Proteins of human cerebellum from older adults without Alzheimer's disease (1 to 409 of 3279)

Post-mortem cerebellum from older control donors was extracted with MPLEx, which splits proteins and lipids from the same tissue. The proteins were digested and measured by LC-IMS-MS, and each protein was ranked by spectral counts. The donors carried different APOE genotypes. APOE is the main genetic risk factor for late-onset Alzheimer's disease.

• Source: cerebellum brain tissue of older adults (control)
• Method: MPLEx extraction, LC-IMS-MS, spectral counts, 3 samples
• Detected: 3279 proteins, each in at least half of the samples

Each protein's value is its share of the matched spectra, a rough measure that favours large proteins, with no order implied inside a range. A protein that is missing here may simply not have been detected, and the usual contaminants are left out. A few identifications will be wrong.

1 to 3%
gene name	protein id	protein
ACTB/ACTG1	P60709	Actin, cytoplasmic 1
DPYSL2	Q16555	Dihydropyrimidinase-related protein 2
GAPDH	P04406	Glyceraldehyde-3-phosphate dehydrogenase
HBB	P68871	Hemoglobin subunit beta
TUBA1A	Q71U36	Tubulin alpha-1A chain
TUBB4A	P04350	Tubulin beta-4A chain

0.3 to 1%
gene	accession	protein name
ALB	P02768	Albumin
ALDOA	P04075	Fructose-bisphosphate aldolase A
ALDOC	P09972	Fructose-bisphosphate aldolase C
ANK2	Q01484	Ankyrin-2
ATP1A3	P13637	Sodium/potassium-transporting ATPase subunit alpha-3
ATP5F1A	P25705	ATP synthase F(1) complex subunit alpha, mitochondrial
ATP5F1B	P06576	ATP synthase F(1) complex subunit beta, mitochondrial
CKB	P12277	Creatine kinase B-type
CKMT1A	P12532	Creatine kinase U-type, mitochondrial
CLTC	Q00610	Clathrin heavy chain 1
DYNC1H1	Q14204	Cytoplasmic dynein 1 heavy chain 1
ENO1	P06733	Alpha-enolase
ENO2	P09104	Gamma-enolase
GFAP	P14136	Glial fibrillary acidic protein
GNB1	P62873	Guanine nucleotide-binding protein G(I)/G(S)/G(T) subunit beta-1
HBA1	P69905	Hemoglobin subunit alpha
HSPD1	P10809	60 kDa heat shock protein, mitochondrial
ITPR1	Q14643	Inositol 1,4,5-trisphosphate-gated calcium channel ITPR1
MAP1B	P46821	Microtubule-associated protein 1B
PKM	P14618	Pyruvate kinase PKM
PLEC	Q15149	Plectin
SPTAN1	Q13813	Spectrin alpha chain, non-erythrocytic 1
SPTBN1	Q01082	Spectrin beta chain, non-erythrocytic 1
STXBP1	P61764	Syntaxin-binding protein 1
SYN1	P17600	Synapsin-1
TUBA1B	P68363	Tubulin alpha-1B chain

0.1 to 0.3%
symbol	accession	name
AARS1	P49588	Alanine--tRNA ligase, cytoplasmic
ABAT	P80404	4-aminobutyrate aminotransferase, mitochondrial
ACO2	Q99798	Aconitate hydratase, mitochondrial
ACTC1	P68032	Actin, alpha cardiac muscle 1
ACTN4	O43707	Alpha-actinin-4
ADD1	P35611	Alpha-adducin
ALDH1A1	P00352	Aldehyde dehydrogenase 1A1
ALDH2	P05091	Aldehyde dehydrogenase, mitochondrial
ANK1	P16157	Ankyrin-1
ANK3	Q12955	Ankyrin-3
ANXA6	P08133	Annexin A6
AP2A2	O94973	AP-2 complex subunit alpha-2
AP2B1	P63010	AP-2 complex subunit beta
ATP1A1	P05023	Sodium/potassium-transporting ATPase subunit alpha-1
ATP1A2	P50993	Sodium/potassium-transporting ATPase subunit alpha-2
ATP2B2	Q01814	Plasma membrane calcium-transporting ATPase 2
ATP5F1C	P36542	ATP synthase F(1) complex subunit gamma, mitochondrial
ATP5F1D	P30049	ATP synthase F(1) complex subunit delta, mitochondrial
ATP6V0A1	Q93050	V-type proton ATPase 116 kDa subunit a 1
ATP6V1A	P38606	V-type proton ATPase catalytic subunit A
ATP6V1B2	P21281	V-type proton ATPase subunit B, brain isoform
CAMK2B	Q13554	Calcium/calmodulin-dependent protein kinase type II subunit beta
CAND1	Q86VP6	Cullin-associated NEDD8-dissociated protein 1
CCT2	P78371	T-complex protein 1 subunit beta
CFL1	P23528	Cofilin-1
CMC1_HUMAN	CMC1_HUMAN	Calcium-binding mitochondrial carrier protein Aralar1
CNDP2	Q96KP4	Cytosolic non-specific dipeptidase
CNP	P09543	2',3'-cyclic-nucleotide 3'-phosphodiesterase
CNTN1	Q12860	Contactin-1
COX5B	P10606	Cytochrome c oxidase subunit 5B, mitochondrial
CRMP1	Q14194	Dihydropyrimidinase-related protein 1
CRYAB	P02511	Alpha-crystallin B chain
CS	O75390	Citrate synthase, mitochondrial
DHX9	Q08211	ATP-dependent RNA helicase A
DLD	P09622	Dihydrolipoyl dehydrogenase, mitochondrial
DNM1	Q05193	Dynamin-1
DNM1L	O00429	Dynamin-1-like protein
EEF1A1	P68104	Elongation factor 1-alpha 1
EEF2	P13639	Elongation factor 2
EPB41L3	Q9Y2J2	Band 4.1-like protein 3
FASN	P49327	Fatty acid synthase
FH	P07954	Fumarate hydratase, mitochondrial
GDI1	P31150	Rab GDP dissociation inhibitor alpha
GLS	O94925	Glutaminase kidney isoform, mitochondrial
GLUD1	P00367	Glutamate dehydrogenase 1, mitochondrial
GLUL	P15104	Glutamine synthetase
GNAI1	P63096	Guanine nucleotide-binding protein G(i) subunit alpha-1
GNAO1	P09471	Guanine nucleotide-binding protein G(o) subunit alpha
GOT1	P17174	Aspartate aminotransferase, cytoplasmic
GOT2	P00505	Aspartate aminotransferase, mitochondrial
GPI	P06744	Glucose-6-phosphate isomerase
GRP75_HUMAN	GRP75_HUMAN	Stress-70 protein, mitochondrial
GSN	P06396	Gelsolin
H2BC3/H2BC17/H2BC21	P33778	Histone H2B type 1-B
H3-3A	P84243	Histone H3.3
H4C1	P62805	Histone H4
HADHA	P40939	Trifunctional enzyme subunit alpha, mitochondrial
HK1	P19367	Hexokinase-1
HNRNPA2B1	P22626	Heterogeneous nuclear ribonucleoproteins A2/B1
HNRNPU	Q00839	Heterogeneous nuclear ribonucleoprotein U
HSP90AA1	P07900	Heat shock protein HSP 90-alpha
HSP90AB1	P08238	Heat shock protein HSP 90-beta
HSPA1A/HSPA1B	P0DMV8	Heat shock 70 kDa protein 1A
HSPA8	P11142	Heat shock cognate 71 kDa protein
INA	Q16352	Alpha-internexin
L1CAM	P32004	Neural cell adhesion molecule L1
LDHA	P00338	L-lactate dehydrogenase A chain
LDHB	P07195	L-lactate dehydrogenase B chain
LRPPRC	P42704	Leucine-rich PPR motif-containing protein, mitochondrial
MACF1	Q9UPN3	Microtubule-actin cross-linking factor 1, isoforms 1/2/3/4/5
MAP1A	P78559	Microtubule-associated protein 1A
MAP2	P11137	Microtubule-associated protein 2
MATR3	P43243	Matrin-3
MBP	P02686	Myelin basic protein
MDH2	P40926	Malate dehydrogenase, mitochondrial
MYH10	P35580	Myosin-10
MYO5A	Q9Y4I1	Unconventional myosin-Va
NCAM1	P13591	Neural cell adhesion molecule 1
NDRG2	Q9UN36	Protein NDRG2
NDUFS1	P28331	NADH-ubiquinone oxidoreductase 75 kDa subunit, mitochondrial
NEFH	P12036	Neurofilament heavy polypeptide
NEFL	P07196	Neurofilament light polypeptide
NEFM	P07197	Neurofilament medium polypeptide
NFASC	O94856	Neurofascin
NPEPPS	P55786	Puromycin-sensitive aminopeptidase
NRCAM	Q92823	Neuronal cell adhesion molecule
NSF	P46459	Vesicle-fusing ATPase
OGDH	Q02218	2-oxoglutarate dehydrogenase complex component E1
OXCT1	P55809	Succinyl-CoA:3-ketoacid coenzyme A transferase 1, mitochondrial
PARK7	Q99497	Parkinson disease protein 7
PGAM1	P18669	Phosphoglycerate mutase 1
PGK1	P00558	Phosphoglycerate kinase 1
PPIA	P62937	Peptidyl-prolyl cis-trans isomerase A
PPP2R1A	P30153	Serine/threonine-protein phosphatase 2A 65 kDa regulatory subunit A alpha isoform
PRDX2	P32119	Peroxiredoxin-2
PRDX5	P30044	Peroxiredoxin-5, mitochondrial
PRKDC	P78527	DNA-dependent protein kinase catalytic subunit
PYGB	P11216	Glycogen phosphorylase, brain form
SCRN1	Q12765	Secernin-1
SLC25A6	P12236	ADP/ATP translocase 3
SOD2	P04179	Superoxide dismutase [Mn], mitochondrial
SPTB	P11277	Spectrin beta chain, erythrocytic
SPTBN2	O15020	Spectrin beta chain, non-erythrocytic 2
SYNE1	Q8NF91	Nesprin-1
TF	P02787	Serotransferrin
TKT	P29401	Transketolase
TLN1	Q9Y490	Talin-1
TLN2	Q9Y4G6	Talin-2
TNR	Q92752	Tenascin-R
TUBB2B	Q9BVA1	Tubulin beta-2B chain
TUBB3	Q13509	Tubulin beta-3 chain
UBA1	P22314	Ubiquitin-like modifier-activating enzyme 1
UCHL1	P09936	Ubiquitin carboxyl-terminal hydrolase isozyme L1
UQCRC1	P31930	Cytochrome b-c1 complex subunit 1, mitochondrial
UQCRC2	P22695	Cytochrome b-c1 complex subunit 2, mitochondrial
VCAN	P13611	Versican core protein
VCP	P55072	Transitional endoplasmic reticulum ATPase
VDAC1	P21796	Non-selective voltage-gated ion channel VDAC1
VIM	P08670	Vimentin
XRCC5	P13010	X-ray repair cross-complementing protein 5
XRCC6	P12956	X-ray repair cross-complementing protein 6
YWHAE	P62258	14-3-3 protein epsilon
YWHAQ	P27348	14-3-3 protein theta
YWHAZ	P63104	14-3-3 protein zeta/delta

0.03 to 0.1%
gene	accession	protein
A2M	P01023	Alpha-2-macroglobulin
ABLIM1	O14639	Actin-binding LIM protein 1
ACAT1	P24752	Acetyl-CoA acetyltransferase, mitochondrial
ACLY	P53396	ATP-citrate synthase
ACSL6	Q9UKU0	Long-chain-fatty-acid--CoA ligase 6
ACTBL2	Q562R1	Beta-actin-like protein 2
ACTR1A	P61163	Alpha-centractin
ACTR3	P61158	Actin-related protein 3
ADD2	P35612	Beta-adducin
ADD3	Q9UEY8	Gamma-adducin
AFG3L2	Q9Y4W6	Mitochondrial inner membrane m-AAA protease component AFG3L2
AHCYL1	O43865	S-adenosylhomocysteine hydrolase-like protein 1
AHNAK	Q09666	Neuroblast differentiation-associated protein AHNAK
ALDH1L1	O75891	Cytosolic 10-formyltetrahydrofolate dehydrogenase
ALDH5A1	P51649	Succinate-semialdehyde dehydrogenase, mitochondrial
ALDH6A1	Q02252	Methylmalonate-semialdehyde/malonate-semialdehyde dehydrogenase [acylating], mitochondrial
ALDH7A1	P49419	Alpha-aminoadipic semialdehyde dehydrogenase
ALDH9A1	P49189	4-trimethylaminobutyraldehyde dehydrogenase
AMPH	P49418	Amphiphysin
ANXA5	P08758	Annexin A5
AP1B1	Q10567	AP-1 complex subunit beta-1
AP2A1	O95782	AP-2 complex subunit alpha-1
AP2M1	Q96CW1	AP-2 complex subunit mu
APOA1	P02647	Apolipoprotein A-I
ARF3	P61204	ADP-ribosylation factor 3
ATIC	P31939	Bifunctional purine biosynthesis protein ATIC
ATP1B1	P05026	Sodium/potassium-transporting ATPase subunit beta-1
ATP1B2	P14415	Sodium/potassium-transporting ATPase subunit beta-2
ATP2A2	P16615	Sarcoplasmic/endoplasmic reticulum calcium ATPase 2
ATP2B1	P20020	Plasma membrane calcium-transporting ATPase 1
ATP5PD	O75947	ATP synthase peripheral stalk subunit d, mitochondrial
ATP6V1H	Q9UI12	V-type proton ATPase subunit H
BIN1	O00499	Myc box-dependent-interacting protein 1
BSN	Q9UPA5	Protein bassoon
C3	P01024	Complement C3
CA2	P00918	Carbonic anhydrase 2
CACNA2D1	P54289	Voltage-dependent calcium channel subunit alpha-2/delta-1
CADPS	Q9ULU8	Calcium-dependent secretion activator 1
CALB1	P05937	Calbindin
CALR	P27797	Calreticulin
CANX	P27824	Calnexin
CAP1	Q01518	Adenylyl cyclase-associated protein 1
CCT3	P49368	T-complex protein 1 subunit gamma
CCT4	P50991	T-complex protein 1 subunit delta
CCT5	P48643	T-complex protein 1 subunit epsilon
CCT6A	P40227	T-complex protein 1 subunit zeta
CCT7	Q99832	T-complex protein 1 subunit eta
CCT8	P50990	T-complex protein 1 subunit theta
CHL1	O00533	Neural cell adhesion molecule L1-like protein
CKAP5	Q14008	Cytoskeleton-associated protein 5
CNTNAP1	P78357	Contactin-associated protein 1
COL6A3	P12111	Collagen alpha-3(VI) chain
COX4I1	P13073	Cytochrome c oxidase subunit 4 isoform 1, mitochondrial
CRYM	Q14894	Ketimine reductase mu-crystallin
CTNNA2	P26232	Catenin alpha-2
CTNNB1	P35222	Catenin beta-1
CTSD	P07339	Cathepsin D
CYFIP2	Q96F07	Cytoplasmic FMR1-interacting protein 2
DCTN1	Q14203	Dynactin subunit 1
DDAH1	O94760	N(G),N(G)-dimethylarginine dimethylaminohydrolase 1
DDX1	Q92499	ATP-dependent RNA helicase DDX1
DDX17	Q92841	Probable ATP-dependent RNA helicase DDX17
DDX39B	Q13838	Spliceosome RNA helicase DDX39B
DLAT	P10515	Dihydrolipoyllysine-residue acetyltransferase component of pyruvate dehydrogenase complex, mitochondrial
DLG4	P78352	Disks large homolog 4
DMXL2	Q8TDJ6	DmX-like protein 2
DNM3	Q9UQ16	Dynamin-3
DPYSL3	Q14195	Dihydropyrimidinase-related protein 3
DPYSL4	O14531	Dihydropyrimidinase-related protein 4
DPYSL5	Q9BPU6	Dihydropyrimidinase-related protein 5
DST	Q03001	Dystonin
DYNC1LI2	O43237	Cytoplasmic dynein 1 light intermediate chain 2
ECHS1	P30084	Enoyl-CoA hydratase, mitochondrial
EEF1A2	Q05639	Elongation factor 1-alpha 2
EHD1	Q9H4M9	EH domain-containing protein 1
EIF5A	P63241	Eukaryotic translation initiation factor 5A-1
ES1_HUMAN	ES1_HUMAN	ES1 protein homolog, mitochondrial
ESD	P10768	S-formylglutathione hydrolase
FGB	P02675	Fibrinogen beta chain
FGG	P02679	Fibrinogen gamma chain
FKBP4	Q02790	Peptidyl-prolyl cis-trans isomerase FKBP4
FLNA	P21333	Filamin-A
GANAB	Q14697	Neutral alpha-glucosidase AB
GARS1	P41250	Glycine--tRNA ligase
GDI2	P50395	Rab GDP dissociation inhibitor beta
GNAQ	P50148	Guanine nucleotide-binding protein G(q) subunit alpha
GNB2	P62879	Guanine nucleotide-binding protein G(I)/G(S)/G(T) subunit beta-2
GPD2	P43304	Glycerol-3-phosphate dehydrogenase, mitochondrial
GPHN	Q9NQX3	Gephyrin
GRHPR	Q9UBQ7	Glyoxylate reductase/hydroxypyruvate reductase
GRID2	O43424	Glutamate receptor ionotropic, delta-2
GRP78_HUMAN	GRP78_HUMAN	78 kDa glucose-regulated protein
GSR	P00390	Glutathione reductase, mitochondrial
H1-2	P16403	Histone H1.2
H1-4	P10412	Histone H1.4
H2AC18/H2AC20	Q6FI13	Histone H2A type 2-A
H2AC21	Q8IUE6	Histone H2A type 2-B
H2AX	P16104	Histone H2AX
H2AZ2/H2AZ1	Q71UI9	Histone H2A.V
HADHB	P55084	Trifunctional enzyme subunit beta, mitochondrial
HBD	P02042	Hemoglobin subunit delta
HMGB1	P09429	High mobility group protein B1
HNRNPA1	P09651	Heterogeneous nuclear ribonucleoprotein A1
HNRNPA3	P51991	Heterogeneous nuclear ribonucleoprotein A3
HNRNPD	Q14103	Heterogeneous nuclear ribonucleoprotein D0
HNRNPK	P61978	Heterogeneous nuclear ribonucleoprotein K
HNRNPL	P14866	Heterogeneous nuclear ribonucleoprotein L
HNRNPM	P52272	Heterogeneous nuclear ribonucleoprotein M
HNRNPR	O43390	Heterogeneous nuclear ribonucleoprotein R
HNRNPUL2	Q1KMD3	Heterogeneous nuclear ribonucleoprotein U-like protein 2
HP1BP3	Q5SSJ5	Heterochromatin protein 1-binding protein 3
HSD17B4	P51659	Peroxisomal multifunctional enzyme type 2
HSP90B1	P14625	Endoplasmin
HSPA12A	O43301	Heat shock 70 kDa protein 12A
HSPA4	P34932	Heat shock 70 kDa protein 4
HSPA4L	O95757	Heat shock 70 kDa protein 4L
HSPG2	P98160	Basement membrane-specific heparan sulfate proteoglycan core protein
HUWE1	Q7Z6Z7	E3 ubiquitin-protein ligase HUWE1
HYOU1	Q9Y4L1	Hypoxia up-regulated protein 1
IDH2	P48735	Isocitrate dehydrogenase [NADP], mitochondrial
IDH3A	P50213	Isocitrate dehydrogenase [NAD] subunit alpha, mitochondrial
IGHG1	P0DOX5	Immunoglobulin gamma-1 heavy chain
IGSF8	Q969P0	Immunoglobulin superfamily member 8
ILF3	Q12906	Interleukin enhancer-binding factor 3
IMMT	Q16891	MICOS complex subunit MIC60
IPO5	O00410	Importin-5
KBTBD11	O94819	Kelch repeat and BTB domain-containing protein 11
KHSRP	Q92945	Far upstream element-binding protein 2
KIF21A	Q7Z4S6	Kinesin-like protein KIF21A
KIF5C	O60282	Kinesin heavy chain isoform 5C
KPNB1	Q14974	Importin subunit beta-1
LAMB2	P55268	Laminin subunit beta-2
LANCL1	O43813	Glutathione S-transferase LANCL1
LGALS1	P09382	Galectin-1
LMNA	P02545	Prelamin-A/C
LMNB2	Q03252	Lamin-B2
LONP1	P36776	Lon protease homolog, mitochondrial
LTA4H	P09960	Leukotriene A-4 hydrolase
MACROH2A1	O75367	Core histone macro-H2A.1
MAPK1	P28482	Mitogen-activated protein kinase 1
MAPT	P10636	Microtubule-associated protein tau
MCAM	P43121	Cell surface glycoprotein MUC18
MDH1	P40925	Malate dehydrogenase, cytoplasmic
MPCP_HUMAN	MPCP_HUMAN	Phosphate carrier protein, mitochondrial
MSN	P26038	Moesin
MT-CO2	P00403	Cytochrome c oxidase subunit 2
MYH9	P35579	Myosin-9
NAPA	P54920	Alpha-soluble NSF attachment protein
NAPB	Q9H115	Beta-soluble NSF attachment protein
NCDN	Q9UBB6	Neurochondrin
NCKAP1	Q9Y2A7	Nck-associated protein 1
NCL	P19338	Nucleolin
NDUFA10	O95299	NADH dehydrogenase [ubiquinone] 1 alpha subcomplex subunit 10, mitochondrial
NDUFA9	Q16795	NADH dehydrogenase [ubiquinone] 1 alpha subcomplex subunit 9, mitochondrial
NDUFS2	O75306	NADH dehydrogenase [ubiquinone] iron-sulfur protein 2, mitochondrial
NDUFS3	O75489	NADH dehydrogenase [ubiquinone] iron-sulfur protein 3, mitochondrial
NDUFV1	P49821	NADH dehydrogenase [ubiquinone] flavoprotein 1, mitochondrial
NNT	Q13423	NAD(P) transhydrogenase, mitochondrial
NONO	Q15233	Non-POU domain-containing octamer-binding protein
NUMA1	Q14980	Nuclear mitotic apparatus protein 1
OGDHL	Q9ULD0	2-oxoglutarate dehydrogenase-like, mitochondrial
OPA1	O60313	Dynamin-like GTPase OPA1, mitochondrial
P4HB	P07237	Protein disulfide-isomerase
PACSIN1	Q9BY11	Protein kinase C and casein kinase substrate in neurons protein 1
PARP1	P09874	Poly [ADP-ribose] polymerase 1
PC	P11498	Pyruvate carboxylase, mitochondrial
PCBP1	Q15365	Poly(rC)-binding protein 1
PCCA	P05165	Propionyl-CoA carboxylase alpha chain, mitochondrial
PCCB	P05166	Propionyl-CoA carboxylase beta chain, mitochondrial
PCMT1	P22061	Protein-L-isoaspartate(D-aspartate) O-methyltransferase
PDCD6IP	Q8WUM4	Programmed cell death 6-interacting protein
PDHA1	P08559	Pyruvate dehydrogenase E1 component subunit alpha, somatic form, mitochondrial
PDHB	P11177	Pyruvate dehydrogenase E1 component subunit beta, mitochondrial
PDIA3	P30101	Protein disulfide-isomerase A3
PEBP1	P30086	Phosphatidylethanolamine-binding protein 1
PFKL	P17858	ATP-dependent 6-phosphofructokinase, liver type
PFKM	P08237	ATP-dependent 6-phosphofructokinase, muscle type
PFKP	Q01813	ATP-dependent 6-phosphofructokinase, platelet type
PGD	P52209	6-phosphogluconate dehydrogenase, decarboxylating
PGM1	P36871	Phosphoglucomutase-1
PHB1	P35232	Prohibitin 1
PHGDH	O43175	D-3-phosphoglycerate dehydrogenase
PI4KA	P42356	Phosphatidylinositol 4-kinase alpha
PPP3CA	Q08209	Protein phosphatase 3 catalytic subunit alpha
PPT1	P50897	Palmitoyl-protein thioesterase 1
PRDX1	Q06830	Peroxiredoxin-1
PRDX6	P30041	Peroxiredoxin-6
PRKCG	P05129	Protein kinase C gamma type
PRPF8	Q6P2Q9	Pre-mRNA-processing-splicing factor 8
PSD3	Q9NYI0	PH and SEC7 domain-containing protein 3
PSMD2	Q13200	26S proteasome non-ATPase regulatory subunit 2
PURA	Q00577	Transcriptional activator protein Pur-alpha
PYGM	P11217	Glycogen phosphorylase, muscle form
QDPR	P09417	Dihydropteridine reductase
RAP1GDS1	P52306	Rap1 GTPase-GDP dissociation stimulator 1
RNH1	P13489	Ribonuclease inhibitor
RTCB	Q9Y3I0	RNA-splicing ligase RtcB homolog
RTN1	Q16799	Reticulon-1
RTN4	Q9NQC3	Reticulon-4
S100B	P04271	Protein S100-B
SARS1	P49591	Serine--tRNA ligase, cytoplasmic
SCCPDH	Q8NBX0	Saccharopine dehydrogenase-like oxidoreductase
SDHA	P31040	Succinate dehydrogenase [ubiquinone] flavoprotein subunit, mitochondrial
SEPTIN11	Q9NVA2	Septin-11
SEPTIN4	O43236	Septin-4
SEPTIN5	Q99719	Septin-5
SEPTIN7	Q16181	Septin-7
SEPTIN8	Q92599	Septin-8
SEPTIN9	Q9UHD8	Septin-9
SERPINA1	P01009	Alpha-1-antitrypsin
SFPQ	P23246	Splicing factor, proline- and glutamine-rich
SFXN1	Q9H9B4	Sideroflexin-1
SH3GL2	Q99962	Endophilin-A1
SHANK1	Q9Y566	SH3 and multiple ankyrin repeat domains protein 1
SIRPA	P78324	Tyrosine-protein phosphatase non-receptor type substrate 1
SIRT2	Q8IXJ6	NAD-dependent protein deacetylase sirtuin-2
SLC12A5	Q9H2X9	Solute carrier family 12 member 5
SLC1A2	P43004	Excitatory amino acid transporter 2
SLC1A3	P43003	Excitatory amino acid transporter 1
SLC25A4	P12235	ADP/ATP translocase 1
SLC4A4	Q9Y6R1	Electrogenic sodium bicarbonate cotransporter 1
SLC8A2	Q9UPR5	Sodium/calcium exchanger 2
SNAP25	P60880	Synaptosomal-associated protein 25
SNAP91	O60641	Clathrin coat assembly protein AP180
SNRNP200	O75643	U5 small nuclear ribonucleoprotein 200 kDa helicase
SRGAP2	O75044	SLIT-ROBO Rho GTPase-activating protein 2
STIP1	P31948	Stress-induced-phosphoprotein 1
STX1B	P61266	Syntaxin-1B
SUCLA2	Q9P2R7	Succinate--CoA ligase [ADP-forming] subunit beta, mitochondrial
SYN2	Q92777	Synapsin-2
SYNJ1	O43426	Synaptojanin-1
SYT1	P21579	Synaptotagmin-1
SYT2	Q8N9I0	Synaptotagmin-2
TALDO1	P37837	Transaldolase
TCP1	P17987	T-complex protein 1 subunit alpha
TMOD2	Q9NZR1	Tropomodulin-2
TOMM70	O94826	Mitochondrial import receptor subunit TOM70
TPI1	P60174	Triosephosphate isomerase
TRIM2	Q9C040	Tripartite motif-containing protein 2
TUBA4A	P68366	Tubulin alpha-4A chain
TUBB	P07437	Tubulin beta chain
TUBB4B	P68371	Tubulin beta-4B chain
TUBB8	Q3ZCM7	Tubulin beta-8 chain
TUFM	P49411	Elongation factor Tu, mitochondrial
USP5	P45974	Ubiquitin carboxyl-terminal hydrolase 5
VAT1L	Q9HCJ6	Synaptic vesicle membrane protein VAT-1 homolog-like
VDAC2	P45880	Non-selective voltage-gated ion channel VDAC2
VPS35	Q96QK1	Vacuolar protein sorting-associated protein 35
VSNL1	P62760	Visinin-like protein 1
WDR1	O75083	WD repeat-containing protein 1
YWHAB	P31946	14-3-3 protein beta/alpha
YWHAG	P61981	14-3-3 protein gamma
YWHAH	Q04917	14-3-3 protein eta

Besides the usual cytoskeletal and glycolytic proteins, the inositol trisphosphate receptor ITPR1 and aldolase C rank high; both are abundant in cerebellar Purkinje cells. Hemoglobin and albumin come from blood left in the tissue.